== Dual E2 ubiquitin-conjugating enzyme/E3 ubiquitin-protein ligase BIRC6 (Birc6), Mus musculus (entries 1 to 170 of 341) ==

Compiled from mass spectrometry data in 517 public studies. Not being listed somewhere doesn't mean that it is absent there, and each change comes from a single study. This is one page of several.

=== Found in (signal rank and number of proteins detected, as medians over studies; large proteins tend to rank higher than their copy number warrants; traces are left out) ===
* MH22a cells  no. 120 of 6300 (1 study)
* ML-1 cells  no. 170 of 7000 (1 study)
* B16-F10 cells  no. 250 of 7400 (1 study)
* embryo head  no. 280 of 7400 (1 study)
* cortical GFP-negative cells  no. 240 of 3900 (2 studies, 180 to 310)
* E0771 cells  no. 310 of 6000 (1 study)
* B16 cells  no. 310 of 5600 (1 study)
* lymph node T cells  no. 370 of 7000 (1 study)
* cortical astrocytes  no. 360 of 6500 (1 study)
* N9 microglia  no. 400 of 6300 (1 study)
* NSC-34 cells  no. 440 of 6300 (1 study)
* spinal cord neural stem cells  no. 470 of 5400 (1 study)
* activated CD4+ T cells  no. 440 of 4600 (2 studies, 430 to 460)
* Th2 cells  no. 590 of 7200 (2 studies, 290 to 890)
* spermatocytes  no. 670 of 7000 (1 study)
* neocortex  no. 670 of 5100 (1 study)
* blood progenitor cells  no. 860 of 8300 (1 study)
* pericytes  no. 720 of 5000 (1 study)
* cortical neurons (Mus musculus with West Nile virus)  no. 720 of 4800 (1 study)
* somites  no. 910 of 7500 (1 study)
* anterior presomitic mesoderm  no. 910 of 7500 (1 study)
* spermatogonia  no. 860 of 5900 (2 studies, 770 to 950)
* blood myeloid cells  no. 860 of 6000 (1 study)
* cytotoxic T cells  no. 920 of 6600 (5 studies, 780 to 1300)
* activated B cells  no. 1000 of 7800 (2 studies, 930 to 1100)
* head  no. 890 of 5800 (1 study)
* MPC3 cells  no. 600 of 2500 (1 study)
* lung fibroblasts  no. 1000 of 7100 (1 study)
* LM3 cells  no. 910 of 5800 (1 study)
* muscle satellite cells  no. 620 of 2700 (1 study)
* posterior presomitic mesoderm  no. 1100 of 7400 (1 study)
* gastruloids  no. 880 of 5000 (1 study)
* Th17 cells  no. 840 of 4600 (2 studies, 230 to 1500)
* AML cells  no. 970 of 5600 (1 study)
* Ba/F3 cells  no. 920 of 4900 (3 studies, 760 to 1000)
* thalamus  no. 1200 of 8800 (1 study)
* MutuDC cells  no. 1100 of 6400 (1 study)
* fibroblasts  no. 1100 of 6400 (2 studies, 980 to 1200)
* skin fibroblasts  no. 1000 of 5400 (1 study)
* embryo  no. 1100 of 5400 (2 studies, 730 to 1400)
* glomeruli  no. 1400 of 9700 (1 study)
* heart left ventricle  no. 1000 of 5000 (3 studies, 920 to 2400)
* B cells  no. 1200 of 6800 (2 studies, 110 to 2300)
* naive CD4+ T cells  no. 930 of 4200 (2 studies, 630 to 1200)
* reticulocytes  no. 670 of 2000 (1 study)
* CLU177 cells  no. 970 of 4100 (1 study)
* colon epithelial cells  no. 1200 of 5800 (4 studies, 550 to 2700)
* LLC cells  no. 1200 of 5500 (1 study)
* gastric epithelial cells  no. 1100 of 4400 (1 study)
* testis  no. 1300 of 6600 (6 studies, 83 to 3800)
* Pfa1 cells  no. 1000 of 4100 (1 study)
* ileum  no. 1300 of 6100 (1 study)
* bone marrow pro/pre-B cells  no. 1100 of 4200 (1 study)
* cancer-associated fibroblasts  no. 1200 of 5500 (1 study)
* proximal colon  no. 1300 of 5900 (1 study)
* blood plasma  no. 840 of 2400 (1 study)
* Pfa1 embryonic fibroblasts  no. 770 of 1900 (1 study)
* NIH-3T3 cells  no. 1200 of 4900 (7 studies, 770 to 2300)
* embryonic stem cells  no. 1300 of 5000 (24 studies, middle half 800 to 1500)
* distal colon  no. 1400 of 6000 (1 study)
* CD4+ T cells  no. 1500 of 7100 (7 studies, 480 to 3600)
* round spermatids  no. 1400 of 6100 (2 studies, 1300 to 1500)
* alveolar macrophages  no. 1200 of 4000 (1 study)
* forebrain  no. 1700 of 7600 (1 study)
* pluripotent stem cells  no. 1600 of 7000 (1 study)
* retinal progenitor cells  no. 1300 of 4700 (1 study)
* CGR8 cells  no. 1500 of 6000 (1 study)
* iKras PDAC cells  no. 1400 of 5100 (1 study)
* activated splenocytes  no. 1400 of 5000 (1 study)
* lineage-negative bone marrow cells  no. 1300 of 4000 (1 study)
* spinal cord stem cell cultures  no. 1400 of 4900 (1 study)
* preosteoclasts  no. 1500 of 5600 (1 study)
* neural progenitor cells  no. 1400 of 4600 (2 studies, 1300 to 1400)
* pancreatic cancer cells  no. 1700 of 7100 (1 study)
* primary neurons  no. 2000 of 9200 (1 study)
* lung tumor  no. 1500 of 5500 (1 study)
* urine  no. 930 of 2000 (1 study)
* neural stem cells  no. 1300 of 4000 (3 studies, 520 to 2300)
* bone marrow monocytes  no. 1300 of 4100 (1 study)
* embryonic fibroblasts  no. 1700 of 6400 (20 studies, middle half 870 to 2100)
* bone marrow neutrophils  no. 1400 of 4200 (1 study)
* induced regulatory T cells  no. 1300 of 3800 (1 study)
* liver sinusoidal endothelial cells  no. 1800 of 6500 (1 study)
* spinal cord macrophages  no. 2000 of 8400 (1 study)
* muscle stem cells  no. 1800 of 6900 (1 study)
* CT26 cells  no. 1000 of 2100 (1 study)
* diaphragm  no. 1700 of 6100 (1 study)
* C2C12 cells  no. 1800 of 6100 (2 studies, 1600 to 1900)
* brain endothelial cells  no. 1700 of 5500 (3 studies, 320 to 3200)
* immortalized macrophages  no. 1600 of 4900 (1 study)
* podocytes  no. 1700 of 5500 (2 studies, 1200 to 2200)
* mini-oocytes  no. 1800 of 6000 (1 study)
* sperm  no. 1600 of 4600 (2 studies, 1400 to 1800)
* corpus callosum  no. 1700 of 5100 (2 studies, 1400 to 2000)
* natural killer cells  no. 1600 of 4600 (1 study)
* lung adenocarcinoma cells  no. 1800 of 5500 (1 study)
* γδT17 cells  no. 1900 of 6100 (1 study)
* colon epithelium (Mus musculus with Citrobacter rodentium)  no. 1900 of 6300 (1 study)
* muscle  no. 1400 of 3500 (1 study)
* T cells  no. 1900 of 6100 (3 studies, 1300 to 2300)
* lung tumor-derived cells  no. 1000 of 1800 (1 study)
* cultured hippocampal neurons  no. 1600 of 4400 (1 study)
* pancreatic islets  no. 2100 of 7200 (4 studies, 1600 to 3300)
* primary myoblasts  no. 1700 of 5000 (2 studies, 1000 to 2400)
* MIN6 cells  no. 1900 of 5600 (2 studies, 1800 to 1900)
* BV-2 cells  no. 2000 of 6100 (4 studies, 890 to 3100)
* nucleus accumbens  no. 1800 of 5400 (1 study)
* BMA3.1A7 cells  no. 1900 of 5500 (1 study)
* full-grown oocytes  no. 1600 of 3800 (2 studies, 1400 to 1800)
* CD8+ T cells  no. 2100 of 6500 (14 studies, middle half 1400 to 2400)
* spleen B cells  no. 2000 of 5900 (2 studies, 1800 to 2100)
* bEnd.3 cells  no. 1900 of 5300 (2 studies, 1200 to 2600)
* naive CD8+ T cells  no. 1800 of 4700 (2 studies, 1600 to 2000)
* NCU10K cells  no. 1600 of 3600 (1 study)
* jejunum  no. 2300 of 7600 (2 studies, 1400 to 3200)
* T-cell blasts  no. 1700 of 4100 (1 study)
* pancreas  no. 2200 of 7000 (3 studies, 400 to 3600)
* gonadal white adipocytes  no. 2300 of 7600 (1 study)
* quadriceps muscle  no. 1700 of 4200 (2 studies, 1400 to 2100)
* kidney medullary cells  no. 1700 of 4200 (1 study)
* pancreatic epithelial cells  no. 2000 of 5400 (1 study)
* spleen  no. 2200 of 6600 (11 studies, middle half 1800 to 2600)
* colon (Mus musculus with Citrobacter rodentium)  no. 1900 of 4700 (1 study)
* intestinal epithelial cells  no. 2300 of 7300 (1 study)
* lens  no. 1500 of 3100 (2 studies)
* preCFU-E bone marrow progenitors  no. 1800 of 4400 (1 study)
* thymus  no. 2400 of 7800 (3 studies, 800 to 3000)
* osteoclasts  no. 1600 of 3400 (1 study)
* TtT/GF cells  no. 1200 of 2000 (1 study)
* skeletal muscle  no. 1700 of 3800 (5 studies, 1500 to 3700)
* lung neutrophils  no. 1800 of 4200 (1 study)
* IMG microglial cells  no. 2500 of 7800 (2 studies, 2200 to 2800)
* liver endothelial cells  no. 1800 of 4100 (1 study)
* pre-B cells  no. 1600 of 3100 (1 study)
* cortical neurons  no. 2200 of 5800 (6 studies, 480 to 3500)
* MEF cells  no. 2100 of 5100 (1 study)
* glomerulus  no. 1900 of 4200 (3 studies, 970 to 2000)
* ovary  no. 2400 of 6900 (2 studies, 1400 to 3400)
* subcutaneous adipose tissue  no. 2700 of 8700 (1 study)
* tenocytes  no. 2300 of 6200 (1 study)
* embryonic cerebral cortex  no. 2300 of 6200 (2 studies, 2200 to 2400)
* AML12 cells  no. 1900 of 4100 (3 studies, 1500 to 2500)
* submandibular gland  no. 1800 of 3900 (1 study)
* sublingual gland  no. 1800 of 3900 (1 study)
* visceral adipose tissue  no. 2800 of 8700 (1 study)
* Hoxb8 progenitor cells  no. 2100 of 4800 (1 study)
* glomerular endothelial cells  no. 1900 of 4000 (1 study)
* Hepa 1-6 cells  no. 2700 of 7800 (1 study)
* heart  no. 2000 of 4200 (13 studies, middle half 1700 to 2900)
* liver  no. 2300 of 5600 (54 studies, middle half 1500 to 3200)
* brain  no. 2300 of 5800 (31 studies, middle half 1500 to 3000)
* cortico-hippocampal neurons  no. 1900 of 3800 (1 study)
* soleus muscle  no. 2200 of 5100 (2 studies, 990 to 3500)
* hepatoma cells  no. 2900 of 8600 (1 study)
* cerebral cortex  no. 2600 of 6600 (9 studies, middle half 1600 to 3000)
* KPK cells  no. 1900 of 3700 (1 study)
* preMegE bone marrow progenitors  no. 2100 of 4200 (1 study)
* C2C12 myotubes  no. 2000 of 3800 (3 studies, 220 to 2800)
* kidney  no. 2400 of 5800 (20 studies, middle half 1700 to 3500)
* dorsal root ganglion  no. 2800 of 7900 (3 studies, 2500 to 2900)
* bone marrow-derived macrophages  no. 2300 of 5100 (9 studies, middle half 1600 to 2700)
* bone marrow  no. 2600 of 6200 (3 studies, 1700 to 3200)
* lung  no. 2600 of 6300 (14 studies, middle half 1600 to 3300)
* prefrontal cortex  no. 2400 of 5600 (4 studies, 810 to 2800)
* MII oocytes  no. 2400 of 5200 (3 studies, 1600 to 3100)
* fetal liver HSPCs  no. 1900 of 3300 (1 study)
* immortalized bone marrow-derived macrophages  no. 2300 of 4800 (4 studies, 1100 to 2500)
* cortical cultures  no. 2200 of 4200 (1 study)
* hippocampus  no. 2400 of 4900 (24 studies, middle half 1500 to 2800)
* striatum  no. 2600 of 5800 (6 studies, 720 to 3500)